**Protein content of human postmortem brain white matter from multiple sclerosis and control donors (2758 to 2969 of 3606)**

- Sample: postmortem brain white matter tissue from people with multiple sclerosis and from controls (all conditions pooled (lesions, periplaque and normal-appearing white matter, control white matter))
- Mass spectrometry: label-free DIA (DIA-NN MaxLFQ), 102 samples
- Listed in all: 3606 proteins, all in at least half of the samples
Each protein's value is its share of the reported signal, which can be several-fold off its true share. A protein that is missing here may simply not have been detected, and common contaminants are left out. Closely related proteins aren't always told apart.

RELA: 18 ppm; ARPIN: 18 ppm; ICOSLG: 18 ppm; JAK1: 18 ppm; NUBP2: 18 ppm; BPHL: 18 ppm; GAB1: 18 ppm; RETREG2: 18 ppm; GGACT: 18 ppm; BCL2L1: 18 ppm; G3BP2: 18 ppm; SARM1: 18 ppm; TIMM9: 18 ppm; SMAP2: 18 ppm; EIF3I: 18 ppm; LGALSL: 18 ppm; ARHGEF6: 18 ppm; CD99L2: 18 ppm; AGFG1: 18 ppm; RILPL1: 18 ppm; PTPRC: 18 ppm; COL18A1: 18 ppm; WASH6P: 18 ppm; MMAB: 18 ppm; AP1G1: 17 ppm.
ADSL: 17 ppm; PLXNA1: 17 ppm; CHMP4A: 17 ppm; CHCHD6: 17 ppm; ACSBG1: 17 ppm; RTN4RL2: 17 ppm; PICK1: 17 ppm; HSPA13: 17 ppm; NPLOC4: 17 ppm; NPC1: 17 ppm; IGHV3-74: 17 ppm; SCD5: 17 ppm; HAPLN1: 17 ppm; CDH4: 17 ppm; IGHV4-61/IGHV4-39/IGHV4-59/…: 17 ppm; TXNRD2: 17 ppm; JMJD7: 17 ppm; MANF: 17 ppm; PDK2: 17 ppm; JUP: 17 ppm; MYL6B: 17 ppm; NAA50: 17 ppm; SRSF2: 17 ppm; ALDH1B1: 17 ppm; PPP1R14B: 17 ppm.
SLC8A1: 17 ppm; SCN2A: 17 ppm; PLEKHA6: 17 ppm; TNS3: 17 ppm; NRBP1: 17 ppm; RBP7: 17 ppm; LAMA4: 17 ppm; SPTB: 17 ppm; F11R: 17 ppm; LXN: 17 ppm; SLC17A7: 17 ppm; GRIA2: 17 ppm; CACNB1: 17 ppm; DLGAP4: 17 ppm; NCLN: 17 ppm; S1PR5: 17 ppm; STK24: 17 ppm; IBA57: 17 ppm; ZPR1: 17 ppm; PHKA1: 17 ppm; CASKIN1: 17 ppm; PLEKHO2: 17 ppm; IGFBP7: 17 ppm; RLBP1: 17 ppm; EXOC8: 17 ppm.
BLOC1S1: 17 ppm; SV2A: 17 ppm; FAM120A: 17 ppm; H6PD: 17 ppm; PPP2R5C: 17 ppm; TMEM65: 17 ppm; DNAJA4: 17 ppm; CHGB: 16 ppm; U2AF1: 16 ppm; STAM2: 16 ppm; SRGAP2: 16 ppm; SIK3: 16 ppm; HNRNPF: 16 ppm; DOC2A: 16 ppm; HLA-DRB1: 16 ppm; ANK1: 16 ppm; GABARAP: 16 ppm; SNAP29: 16 ppm; DDR1: 16 ppm; SAR1B: 16 ppm; PPP1R21: 16 ppm; CEP41: 16 ppm; DHRS7B: 16 ppm; ELMO2: 16 ppm; GGH: 16 ppm.
PRKRA: 16 ppm; NUMBL: 16 ppm; PIK3R4: 16 ppm; TARS3: 16 ppm; MTMR1: 16 ppm; PCYOX1L: 16 ppm; GAN: 16 ppm; COQ8A: 16 ppm; MOCS3: 16 ppm; DARS2: 16 ppm; RPH3A: 16 ppm; NDUFB6: 16 ppm; PITRM1: 16 ppm; DPP10: 16 ppm; RBM8A: 16 ppm; ITGAM: 16 ppm; TSG101: 16 ppm; IDI1: 16 ppm; MPC1: 16 ppm; VXN: 16 ppm; ARHGEF37: 16 ppm; APIP: 16 ppm; AGAP2: 16 ppm; PCBD2: 16 ppm; ATPAF1: 16 ppm.
DNAJC8: 16 ppm; PLSCR4: 16 ppm; EIF3L: 16 ppm; FRMD5: 16 ppm; CLYBL: 16 ppm; NAA10: 16 ppm; CADM1: 16 ppm; CHM: 16 ppm; SLC25A27: 16 ppm; AAMP: 16 ppm; RAD23B: 16 ppm; PLXNB3: 16 ppm; CYP27A1: 16 ppm; PARVA: 16 ppm; NTMT1: 16 ppm; HS1BP3: 16 ppm; PRKG1: 16 ppm; FAM3C: 15 ppm; CHD4: 15 ppm; TPR: 15 ppm; PTPRS: 15 ppm; GPC4: 15 ppm; TM9SF3: 15 ppm; LGI4: 15 ppm; TRIP6: 15 ppm.
SRSF11: 15 ppm; JCHAIN: 15 ppm; EPB41: 15 ppm; PEX19: 15 ppm; ERGIC1: 15 ppm; ITGA3: 15 ppm; ALOX5AP: 15 ppm; LARS1: 15 ppm; PTGFRN: 15 ppm; MTX3: 15 ppm; BORCS7: 15 ppm; VCPIP1: 15 ppm; FUBP3: 15 ppm; FGF12/FGF14: 15 ppm; HTRA2: 15 ppm; ITIH2: 15 ppm; TIAM2: 15 ppm; GFM1: 15 ppm; BCL2L2: 15 ppm; CD55: 15 ppm; ERO1A: 15 ppm; MYO1C: 15 ppm; NOMO3/NOMO1/NOMO2: 15 ppm; PMPCA: 15 ppm; LBR: 15 ppm.
Mgu: 15 ppm; SRXN1: 15 ppm; RECQL: 15 ppm; HMGCL: 15 ppm; IRAG1: 15 ppm; FA2H: 15 ppm; TSTD1: 15 ppm; AHCYL2: 15 ppm; VPS53: 15 ppm; WDR45B: 15 ppm; RBKS: 15 ppm; SWAP70: 15 ppm; BCAT1: 15 ppm; SYNPO2: 15 ppm; DNAL1: 15 ppm; NINJ2: 15 ppm; ABI3: 15 ppm; PTMS: 15 ppm; CDC42EP2: 15 ppm; ADAR: 15 ppm; SARNP: 14 ppm; PLXNA4: 14 ppm; ABCB1: 14 ppm; CDKN1B: 14 ppm; EPHB2: 14 ppm.
OPA3: 14 ppm; IQGAP2: 14 ppm; NPEPL1: 14 ppm; MYOF: 14 ppm; EPS15L1: 14 ppm; FNBP1: 14 ppm; WASF1: 14 ppm; GORASP2: 14 ppm; SEH1L: 14 ppm; CIAPIN1: 14 ppm; B4GAT1: 14 ppm; ITIH5: 14 ppm.